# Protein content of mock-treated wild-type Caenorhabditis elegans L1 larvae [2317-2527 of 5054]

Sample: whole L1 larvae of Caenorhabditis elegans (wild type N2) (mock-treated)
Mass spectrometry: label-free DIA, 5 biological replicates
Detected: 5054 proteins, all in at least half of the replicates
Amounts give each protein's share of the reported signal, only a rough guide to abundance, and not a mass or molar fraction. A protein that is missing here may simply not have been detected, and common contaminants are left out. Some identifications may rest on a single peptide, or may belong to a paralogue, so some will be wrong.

Gene	Description	Amount (ppm)
chd-1	Chromodomain and Helicase Domain protein	49
trpp-11	TRansport Protein Particle	49
tps-2	Alpha,alpha-trehalose-phosphate synthase [UDP-forming] 2	49
mif-4	MIF (Macrophage migration Inhibitory Factor) related	49
erp-1	Endophilin-Related Protein	49
CELE_Y59A8B.12	MATH domain-containing protein	49
CELE_D1069.3	Hyccin	48
CELE_Y71F9B.9	3-hydroxyacyl-CoA dehydrogenase	48
clh-1	Chloride channel protein	48
CELE_T24H10.4	Transmembrane protein 53	48
CELE_R31.2	ANK_REP_REGION domain-containing protein	48
C18A11.3	DUF4309 domain-containing protein	48
CELE_ZK858.7	tRNA (adenine(58)-N(1))-methyltransferase non-catalytic subunit TRM6	48
CELE_F49B2.6	Aminopeptidase	48
trpp-4	TRansport Protein Particle	48
tre-1	Trehalase	48
taf-12	Transcription initiation factor TFIID subunit 12	48
C09F5.1	BRICHOS domain-containing protein C09F5.1	48
C25H3.14	Acyl-coenzyme A thioesterase 13	48
CELE_R166.2	Cleft lip and palate transmembrane protein 1 homolog	48
C23H3.3	K Homology domain-containing protein	48
hpo-5	GPI transamidase component PIG-S	48
CELE_T20D3.3	Cytochrome Oxidase Assembly subunits	48
CELE_F32A7.4	Methyltransferase-like protein 17, mitochondrial	48
C51E3.9	Methyltransf_11 domain-containing protein	48
CELE_Y48A5A.3	Ubiquinol-cytochrome-c reductase complex assembly factor 2	48
chaf-2	CHromatin Assembly Factor	48
gck-4	Germinal Center Kinase family	48
CELE_F25H9.6	Flavoprotein domain-containing protein	48
lron-7	ELRR (Extracellular Leucine-Rich Repeat) ONly	48
hxk-1	Phosphotransferase	48
eat-17	Rab GTPase-activating protein eat-17	48
pps-1	Bifunctional 3'-phosphoadenosine 5'-phosphosulfate synthase pps-1	47
C25F9.4	SNF2 N-terminal domain-containing protein	47
aqp-4	AQuaPorin or aquaglyceroporin related	47
CELE_Y62E10A.20	Tim44-like domain-containing protein	47
nos-3	NanOS related	47
ubh-3	Ubiquitin carboxyl-terminal hydrolase	47
C37H5.13	Acyl-coenzyme A thioesterase 8	47
spp-1	SaPosin-like Protein family	47
CELE_Y52E8A.3	protein-disulfide reductase	47
spon-1	SPONdin (Extracellular matrix glycoprotein) family	47
rab-14	RAB family	47
unc-119	Protein unc-119	47
gln-1	GLutamiNe synthetase (Glutamate-ammonia ligase)	47
deps-1	P-granule-associated protein deps-1	47
CELE_F26A3.1	Lipid droplet-associated hydrolase	47
CELE_F55F3.2	Carboxylic ester hydrolase	47
CELE_R01H10.7	Inositol polyphosphate-4-phosphatase	47
arp-11	Actin-Related Proteins	47
prpf-4	Vertebrate Pre-mRNA Processing Factor	47
CELE_T24C12.3	Carbohydrate kinase PfkB domain-containing protein	47
zfh-2	Zinc Finger and Homeobox	46
hmt-1	Heavy metal tolerance factor 1	46
C30F2.3	Intrinsically Disordered Protein, expressed in Pharynx	46
ethe-1	ETHE1 (Human ETHylmalonic Encephalopathy) homolog	46
F15G9.1	Uncharacterized protein F15G9.1	46
CELE_Y105E8A.1	Glutaredoxin domain-containing protein	46
C49H3.9	C3HC-type domain-containing protein	46
clec-42	C-type LECtin	46
CELE_F56A11.5	MOSC domain-containing protein	46
CELE_F43D2.6	Uncharacterized protein	46
mab-31	Male abnormal protein mab-31	46
CELE_Y38C1AA.1	Phospholipid/glycerol acyltransferase domain-containing protein	46
skr-4	SKp1 Related (Ubiquitin ligase complex component)	46
chin-1	CHImaeriN (Rac-GTPase-activating protein) homolog	46
CELE_F25G6.9	Signal recognition particle 14 kDa protein	46
C01G5.5	NADP-dependent oxidoreductase domain-containing protein	46
CELE_ZK858.6	Transmembrane 9 superfamily member	46
CELE_W10C8.4	Glutathione S-transferase	46
CELE_F02E9.1	Vacuolar ATPase assembly protein VMA22	46
CELE_Y39A3CL.3	C4-dicarboxylate ABC transporter	46
glna-1	GLutamiNAse	46
nhr-119	Nuclear Hormone Receptor family	46
unc-68	Ryanodine receptor	46
C43H6.3	ANK_REP_REGION domain-containing protein	46
mrp-2	ABC-type glutathione-S-conjugate transporter	46
rsd-3	ENTH domain-containing protein	46
CELE_Y69A2AR.21	Coiled-coil domain-containing protein 12	46
C28G1.5	RING-type domain-containing protein	46
CELE_F23F1.4	DUF7753 domain-containing protein	46
znf-706	Nx	46
mrps-18a	Mitochondrial Ribosomal Protein, Small	46
C40H1.7	Fungal lipase-type domain-containing protein	46
fip-5	Fungus-Induced Protein	46
C55A6.7	DeHydrogenases, Short chain	46
sec-22	Yeast SEC homolog	46
CELE_Y40B1A.3	WW domain-containing protein	46
CELE_Y40B1B.7	Coiled-coil domain-containing protein 86	45
set-16	Histone-lysine N-methyltransferase	45
git-1	GIT1 (Mammalian G protein-coupled receptor kinase InTeractor 1) homolog	45
uri-1	URI (Unconventional prefoldin RPB5 Interactor) homolog	45
dip-2	Disco-Interacting Protein 2 homolog	45
CELE_R07E4.5	VWFA domain-containing protein	45
C35D10.6	NADP-dependent oxidoreductase domain-containing protein	45
wrb-1	WRB (Human W(Tryptophan)-Rich Basic nuclear protein) homolog	45
CELE_T19A5.1	TPR_REGION domain-containing protein	45
CELE_Y75B8A.24	1-phosphatidylinositol 4-kinase	45
daf-16	Forkhead box protein O	45
pitr-1	Phosphate transporter	45
lon-1	Protein lon-1	45
exos-8	EXOSome (Multiexonuclease complex) component	45
nsy-1	Mitogen-activated protein kinase kinase kinase nsy-1	45
pqn-51	Prion-like-(Q/N-rich)-domain-bearing protein	45
gst-34	Glutathione S-Transferase	45
klp-12	Kinesin-like protein klp-12	45
aagr-1	Acid Alpha Glucosidase Relate	45
aman-2	Alpha-mannosidase	45
CELE_T16G1.9	EIF3k	45
clec-173	C-type LECtin	45
nlp-10	Neuropeptide-Like Protein	45
CELE_T26A8.4	C3H1-type domain-containing protein	45
col-166	COLlagen	45
rbpl-1	Retinoblastoma Binding Protein Like	45
pxf-1	Rap guanine nucleotide exchange factor	45
lmtr-5	Late endosomal/lysosomal adaptor, Mapk (MAPK) and mToR (MTOR) activator homolog	45
sptf-3	Specificity protein transcription factor 3	45
vps-20	Related to yeast Vacuolar Protein Sorting factor	45
phip-1	Protein HIstidine Phosphatase	45
CELE_Y32F6B.1	Solute carrier organic anion transporter family member	45
CELE_Y17G7B.10	NAD kinase 2, mitochondrial	45
CELE_W01G7.4	Probable RNA polymerase II nuclear localization protein SLC7A6OS	45
apd-3	AP-3 complex subunit delta	44
dnj-15	DNaJ domain (Prokaryotic heat shock protein)	44
mboa-3	Lysophospholipid acyltransferase	44
CELE_T16G1.7	CHK kinase-like domain-containing protein	44
C55A6.6	DeHydrogenases, Short chain	44
ZK688.5	Uncharacterized protein ZK688.5	44
nnt-1	Nicotinamide Nucleotide Transhydrogenase	44
CELE_F56G4.4	U1-type domain-containing protein	44
CELE_F20G2.3	CRAL-TRIO domain-containing protein	44
dnj-14	DNaJ domain (Prokaryotic heat shock protein)	44
lips-10	LIPaSe related	44
tes-1	TEStin (Human testis-derived transcript) homolog	44
magi-1	MAGI (Membrane Associated Guanylate kinase Inverted) homolog	44
brp-1	Bypass of Response to Pheromone in yeast	44
CELE_Y87G2A.1	Uncharacterized protein	44
CELE_Y69H2.7	ATP-dependent DNA helicase	44
cfp-1	CXXC-type zinc finger protein 1	44
irg-3	Infection Response protein	44
CELE_ZK973.9	SS18 N-terminal domain-containing protein	44
let-355	RNA helicase	44
CELE_F55G11.4	CUB-like domain-containing protein	44
cyp-14a5	CYtochrome P450 family	44
CELE_D2013.6	GRAM domain-containing protein	44
glo-1	Gut granule LOss	44
tbc-7	TBC (Tre-2/Bub2/Cdc16) domain family	44
hex-2	HEXosaminidase	44
ttr-41	TransThyretin-Related family domain	44
rgs-3	Regulator of G-protein signaling rgs-3	44
CELE_Y61A9LA.3	C2H2-type domain-containing protein	44
CELE_ZC8.6	Phosphatidylinositol 4-kinase type 2	44
CELE_R119.2	Aminopeptidase P N-terminal domain-containing protein	44
CELE_K09A9.6	Aspartyl/asparaginy/proline hydroxylase domain-containing protein	44
mrps-2	Mitochondrial Ribosomal Protein, Small	44
ubr-5	UBR E3 ubiquitin ligase homolog	44
jph-1	JunctoPHilin	44
pqn-48	Prion-like-(Q/N-rich)-domain-bearing protein	44
let-611	DNA-directed RNA polymerase III subunit RPC3	44
CELE_cTel55X.1	FAR-17a/AIG1-like protein	44
afd-1	AFaDin (Actin filament binding protein) homolog	44
tsr-1	Transporter of SR proteins	43
nbet-1	BET1 homolog	43
R10E11.5	Uncharacterized protein R10E11.5	43
dro-1	DR1 (One) transcription factor family	43
vps-22	Vacuolar-sorting protein SNF8	43
wrt-10	WaRThog (Hedgehog-like family)	43
CELE_F08F8.9	Uncharacterized protein	43
CELE_W09B6.4	Elongator complex protein 5	43
faah-4	Monoglyceride lipase faah-4	43
C04E6.13	Neuropeptide-Like Protein	43
5N226	Putative low density lipoprotein receptor associated protein (37.4 kD)	43
spin-1	SPINster (Drosophila lysosomal permease) homolog	43
CELE_T28H10.2	ShKT domain-containing protein	43
dnj-27	DNaJ domain (Prokaryotic heat shock protein)	43
gst-41	Glutathione S-Transferase	43
bed-2	BED-type zinc finger putative transcription factor	43
CELE_Y48G10A.4	INTegrator complex Subunit homolog	43
atf-7	Transcription factor atf-7	43
C08B6.8	Probable oligoribonuclease	43
CELE_F25B4.8	CENP-V/GFA domain-containing protein	43
CELE_H20J04.4	RNA helicase	43
ttr-44	TransThyretin-Related family domain	43
pmp-3	Peroxisomal Membrane Protein related	43
CELE_K03B4.1	Seryl-tRNA synthetase	43
ctsa-2	Carboxypeptidase	43
tba-5	Tubulin alpha chain	43
CELE_R12B2.2	Golgin-45	43
C30G12.2	DeHydrogenases, Short chain	43
rabs-5	RABenoSyn (Trafficking protein) homolog	43
CELE_F32E10.5	Tudor domain-containing protein	43
gtf-2H5	General transcription and DNA repair factor IIH subunit TFB5	43
dod-24	Downstream Of DAF-16 (Regulated by DAF-16)	42
tftc-1	Transcription Factor ThreeC subunit (GTF3C homolog)	42
dnc-5	DyNactin Complex component	42
prx-5	PeRoXisome assembly factor	42
CELE_T14B4.1	tRNA/rRNA methyltransferase SpoU type domain-containing protein	42
ugt-21	UDP-glucuronosyltransferase	42
nepr-1	Nuclear envelope phosphatase-regulatory subunit 1 homolog	42
lpr-4	LiPocalin-Related protein	42
prp-38	Yeast PRP (Splicing factor) related	42
CELE_T09F3.2	Carrier protein (C2)	42
CELE_T08G11.4	Trimethylguanosine synthase	42
aakg-1	AMP-Activated protein Kinase Gamma subunit	42
hrpu-1	Heterogeneous nuclear RibonucleoProtein U	42
CELE_T21C9.6	Phosphoenolpyruvate synthase	42
vps-37	Related to yeast Vacuolar Protein Sorting factor	42
tag-307	ApaG domain-containing protein	42
mel-11	cGMP-dependent protein kinase interacting domain-containing protein	42
cox-15	Cytochrome OXidase assembly protein	42
nlp-50	Neuropeptide-Like Protein	42